== Ubap1 (Ubiquitin-associated protein 1) in Mus musculus [Q8BH48] ==

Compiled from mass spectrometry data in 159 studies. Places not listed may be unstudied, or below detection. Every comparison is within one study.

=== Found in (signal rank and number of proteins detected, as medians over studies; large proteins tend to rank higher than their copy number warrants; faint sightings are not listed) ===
E0771 cells	#1600 of 6000 (1 study)
muscle stem cells	#2300 of 6900 (1 study)
cortex	#2600 of 6700 (1 study)
mast cells	#2700 of 6600 (1 study)
pluripotent stem cells	#2800 of 7000 (1 study)
bone marrow-derived dendritic cells	#2000 of 3200 (1 study)
lung	#2900 of 6600 (5 studies, 2200 to 5600)
primary myoblasts	#2800 of 6000 (1 study)
C2C12 cells	#2900 of 6100 (2 studies, 2400 to 3400)
podocytes	#3200 of 7400 (1 study)
hepatocytes	#2900 of 5800 (2 studies, 650 to 5200)
embryo head	#3400 of 7400 (1 study)
cerebral cortex	#3300 of 7000 (3 studies, 2900 to 4600)
nucleus accumbens	#2900 of 5400 (1 study)
lung adenocarcinoma cells	#3000 of 5500 (1 study)
embryonic stem cells	#3300 of 6400 (7 studies, 2600 to 4800)
microglia	#3200 of 6000 (3 studies, 2700 to 3700)
bone marrow-derived macrophages	#3400 of 6300 (6 studies, 1300 to 4100)
round spermatids	#3300 of 6100 (2 studies, 3100 to 3600)
ovary	#3800 of 7900 (1 study)
brown adipose tissue	#3400 of 6000 (3 studies, 3300 to 4800)
lung tumor	#3200 of 5500 (1 study)
cultured microglia	#3700 of 7000 (1 study)
Hoxb8-derived macrophages	#3200 of 5100 (2 studies, 3000 to 3400)
jejunum	#4000 of 7600 (2 studies, 2200 to 5700)
gonadal white adipocytes	#4000 of 7600 (1 study)
γδT17 cells	#3600 of 6100 (1 study)
astrocytes	#3800 of 6800 (2 studies)
glomeruli	#4600 of 9700 (1 study)
ML-1 cells	#3900 of 7000 (1 study)
liver	#3800 of 6500 (20 studies, middle half 3500 to 4300)
immortalized bone marrow-derived macrophages	#3800 of 6300 (1 study)
mini-oocytes	#3700 of 6000 (1 study)
Hepa 1-6 cells	#3700 of 6100 (2 studies, 2800 to 4600)
dentate gyrus	#3300 of 4700 (1 study)
skeletal muscle	#4200 of 7500 (2 studies, 3900 to 4500)
striatum	#4400 of 8300 (2 studies, 4100 to 4700)
colon epithelial cells	#4000 of 6800 (3 studies, 2300 to 5400)
intestine	#4300 of 7800 (2 studies, 4100 to 4600)
retina	#4300 of 7700 (1 study)
femur	#3900 of 6200 (1 study)
prefrontal cortex	#4000 of 6400 (1 study)
BMA3.1A7 cells	#3700 of 5500 (1 study)
posterior presomitic mesoderm	#4400 of 7800 (1 study)
NIH-3T3 cells	#4100 of 6800 (3 studies, 2700 to 4300)
brain endothelial cells	#4300 of 7200 (1 study)
spermatogonia	#4300 of 7300 (1 study)
hippocampus	#4300 of 7300 (6 studies, 2700 to 5200)
spleen B cells	#3700 of 5300 (1 study)
B16-F10 cells	#4300 of 7400 (1 study)
liver sinusoidal endothelial cells	#4100 of 6500 (1 study)
B16 cells	#3800 of 5600 (1 study)
brain	#4400 of 7400 (9 studies, middle half 4000 to 5200)
subcutaneous white adipose tissue	#4300 of 6900 (2 studies, 3800 to 4700)
gonadal adipose tissue	#4100 of 6400 (1 study)
embryonic fibroblasts	#4400 of 7300 (8 studies, middle half 4300 to 4600)
pancreatic islets	#4800 of 8500 (2 studies, 4700 to 5000)
cerebellum	#4200 of 6500 (2 studies, 4000 to 4400)
hippocampal neurons	#4700 of 8000 (1 study)
fibroblasts	#4700 of 7900 (1 study)
RAW264.7 cells	#4100 of 6200 (1 study)
lymph node T cells	#4400 of 7000 (1 study)
diaphragm	#4200 of 6100 (1 study)
BV-2 cells	#4800 of 8100 (1 study)
neuroblastoma tumor	#4900 of 8200 (2 studies, 3700 to 6200)
IMG microglial cells	#4900 of 8100 (1 study)
kidney	#4500 of 6600 (3 studies, 3800 to 5300)
glomerulus	#4400 of 6300 (1 study)
spermatocytes	#4600 of 7000 (1 study)
visceral adipose tissue	#5200 of 8700 (1 study)
subcutaneous adipose tissue	#5200 of 8700 (1 study)
CD4+ T cells	#4700 of 7200 (2 studies, 4600 to 4900)
cortical neurons	#5200 of 8600 (1 study)
spinal cord	#4700 of 6900 (1 study)
B cells	#4800 of 7000 (2 studies, 4500 to 5000)
testis	#5300 of 8600 (3 studies, 3000 to 6000)
CD8+ T cells	#5000 of 7700 (3 studies, 3600 to 5100)
anterior presomitic mesoderm	#5000 of 7500 (1 study)
T cells	#5000 of 7400 (1 study)
lung fibroblasts	#4900 of 7100 (1 study)
hepatoma cells	#5400 of 8600 (1 study)
large intestine	#5000 of 7300 (1 study)
stomach	#5100 of 7700 (1 study)
somites	#5200 of 7500 (1 study)
blood progenitor cells	#5600 of 8300 (1 study)
thalamus	#5900 of 8800 (1 study)

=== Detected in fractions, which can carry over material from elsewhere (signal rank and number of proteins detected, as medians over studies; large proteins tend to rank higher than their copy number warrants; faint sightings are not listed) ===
C2C12 cells, cytoplasm	#1800 of 6900 (1 study)
hippocampus, cytosol	#2000 of 7800 (1 study)

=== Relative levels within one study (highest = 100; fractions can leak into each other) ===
cultured microglia 100, BV-2 cells 56, microglia 21
fractions of neural stem cells: whole 100, cytosol 75, nucleus 27
fractions of 4T1 cells: small extracellular vesicles 100, large extracellular vesicles 21, motile vesicles 18, blebbisomes 17, down to 2800 g pellet 6

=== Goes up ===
activated vs naive — primary B cells from mouse lymph nodes — 2× (n=3)
ethanol vs untreated, in wild-type cells — mouse kidney medullary (KM) cells — quantified only in WT EtOH (n=3)
hepatocyte-specific HyD-LIR-Venus expression (Alb-Cre) vs HyD-LIR flox/flox control without Cre — livers of 5-week-old HyD-LIR flox/flox mice — 2.3×
hepatocyte Tsc1 knockout with RagA GTP vs wild type — livers of adult female mice after 24 h fasting — 1.4× (n=4)
hepatocyte-specific Atg7 knockout vs control — cytoplasmic fraction of livers from 3-month-old C57BL/6 mice — 4.2×
hepatocyte Atg7 knockout with p62 S351A vs control — cytoplasmic fraction of livers from 3-month-old C57BL/6 mice — 2.9×
Neisseria OMVs (50 µg/mL, 24 h) vs PBS — mouse macrophages in culture — 2× (n=3)
IL-4 vs untreated — cultured primary mouse mast cells — 1.5× (n=4)
Maea conditional knockout (Vav1-Cre) vs wild type — sorted blood reticulocytes of mice — 1.3× (n=2)

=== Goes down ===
rapamycin vs no rapamycin, both with anti-IgM + anti-CD40 + IL-4 — primary B cells from mouse lymph nodes, activated in culture — 2.4× (n=3)
anti-CD40 + IL-4 (40 h) vs naive — B cells purified from lymph nodes of adult C57BL/6 mice — 1.5× (n=3)
anti-IgM + anti-CD40 (40 h) vs naive — B cells purified from lymph nodes of adult C57BL/6 mice — 1.6× (n=3)
anti-IgM + IL-4 (40 h) vs naive — B cells purified from lymph nodes of adult C57BL/6 mice — 1.5× (n=3)
methyl beta-cyclodextrin (6 h) vs vehicle — membrane fraction of bone marrow cells from INR leukemic mice cultured ex vivo — 1.6× (n=3)
methyl beta-cyclodextrin (24 h) vs vehicle — membrane fraction of bone marrow cells from INR leukemic mice cultured ex vivo — 1.8× (n=3)
wild-type C. rodentium-attached cells (6 dpi) vs uninfected — EpCAM+ colonic epithelial cells sorted from distal colon of C57BL/6 mice — 1.9× (n=3)
CRM12 C. rodentium-attached cells (6 dpi) vs uninfected — EpCAM+ colonic epithelial cells sorted from distal colon of C57BL/6 mice — 1.7× (n=3)
C. rodentium-attached vs non-attached cells, wild-type infection at 6 dpi — EpCAM+ colonic epithelial cells sorted from distal colon of C57BL/6 mice — 1.5× (n=3)
C. rodentium-attached vs non-attached cells, CRM12 infection at 6 dpi — EpCAM+ colonic epithelial cells sorted from distal colon of C57BL/6 mice — 1.5× (n=3)
Slc6a6 (TauT) knockout vs wild type — Lin-negative leukemia stem cells sorted from spleens of leukemic mice — 2× (n=5)
p62 T352A knock-in vs p62 wild type, both with hepatocyte Atg7 knockout — cytoplasmic fraction of livers from 3-month-old C57BL/6 mice — 4×
bleomycin-induced fibrosis at day 28 vs healthy day 0 — lung tissue of mice — 1.6× (n=4)
postnatal day 5 vs day 2 — oocytes isolated from mouse ovaries — 1.8× (n=6)
24 h 2D culture of primary hepatocytes vs whole liver — primary hepatocytes isolated from liver of adult male C57BL/6NTac mice and 2D-cultured vs liver of adult male C57BL/6NTac mice — 1.9× (n=8)
spared nerve injury vs sham surgery, 14 days after — sciatic nerve of 4-week-old male mice — 1.5× (n=6)

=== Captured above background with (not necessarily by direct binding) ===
astrocyte TurboID pull-down vs tdTomato control pull-down, both PBS-injected — streptavidin pull-downs of biotinylated proteins from cortex of adult mice with astrocyte-specific AAV expression — 2.5× (n=3)
astrocyte TurboID pull-down vs tdTomato control pull-down, both LPS-injected — streptavidin pull-downs of biotinylated proteins from cortex of adult mice with astrocyte-specific AAV expression — 8.9× (n=3)
Myc-BirA*-TRIM67 deltaRING pull-down vs Myc-BirA* alone — streptavidin pull-downs of biotinylated proteins from cultured mouse embryonic cortical neurons — 2.3× (n=2)
Advillin-Cre TurboID vs Cre-negative control, both given biotin water — streptavidin pull-downs from L3-L5 dorsal root ganglia of adult mice fed biotin water — 5.6× (n=8)
Anxa1-Cre APEX2 pull-down vs Cre-negative control, Lrrk2 G2019S vehicle — streptavidin pull-downs of APEX2-biotinylated proteins from the striatum of adult mice with Anxa1-Cre-targeted dopamine axons — quantified only in G2019S vehicle (n=3)

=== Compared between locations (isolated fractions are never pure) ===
MoVes vs small EVs — extracellular vesicles from mouse 4T1 breast cancer cells — 5× lower (n=3)
nucleus vs whole cell input — mouse neural stem cells — 3.5× lower (n=4)
nucleus vs cytosol — mouse neural stem cells — 2.7× lower (n=4)

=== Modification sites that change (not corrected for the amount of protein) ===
S146 phosphorylation (Q8BH48): insulin (100 nM, 10 min) vs no insulin, in control cells — mouse 3T3-L1 adipocytes differentiated in culture — 23× higher (n=6)
S146 phosphorylation (Q8BH48): insulin (100 nM, 10 min) vs no insulin, in dexamethasone-treated cells — mouse 3T3-L1 adipocytes differentiated in culture — 22× higher (n=4)
S146 phosphorylation (Q8BH48): insulin (100 nM, 10 min) vs no insulin, in TNF-treated cells — mouse 3T3-L1 adipocytes differentiated in culture — 14× higher (n=4)
S146 phosphorylation (Q8BH48): insulin (100 nM, 10 min) vs no insulin, in MPQ-treated cells — mouse 3T3-L1 adipocytes differentiated in culture — 44× higher (n=4); this study has 2 more such comparisons
S146 phosphorylation (Q8BH48): Ybx1 shRNA knockdown vs non-targeting shRNA — mouse Ba/F3 pro-B cells expressing JAK2 V617F — quantified only in Ybx1 knockdown (n=4)
S146 phosphorylation (Q8BH48): HBSS starvation (1 h) vs fed DMEM, in ULK1-re-expressing cells — ULK1/ULK2 double knockout mouse embryonic fibroblasts — 1.9× lower (n=5)
S146 phosphorylation (Q8BH48): pilocarpine-induced status epilepticus vs mock treatment, both 24 h after, diazepam given to both — hippocampus of adult male C57BL/6N mice — 1.4× higher (n=4)
S146 phosphorylation (Q8BH48): 450 mOsm/l medium vs 350 mOsm/l control, both at 37 °C — quiescent primary lung fibroblasts from mice, grown to confluence in culture — 1.3× higher (n=2)
S146 phosphorylation (Q8BH48): 32 °C vs 37 °C, both in 350 mOsm/l medium — quiescent primary lung fibroblasts from mice, grown to confluence in culture — 1.7× lower (n=2)
S146 phosphorylation (Q8BH48): Fgfr2 lacking exon 18 overexpression vs GFP — mouse NMuMG mammary epithelial cells stably expressing the indicated construct — 3.1× higher (n=4)
S146 phosphorylation (Q8BH48): Fgfr2 lacking exon 18 vs full-length Fgfr2 — mouse NMuMG mammary epithelial cells stably expressing the indicated construct — 2.6× higher (n=4)
S146 phosphorylation (Q8BH48): Fgfr2 lacking exon 18 fused to Bicc1 vs full-length Fgfr2 fused to Bicc1 — mouse NMuMG mammary epithelial cells stably expressing the indicated construct — 1.5× higher (n=3)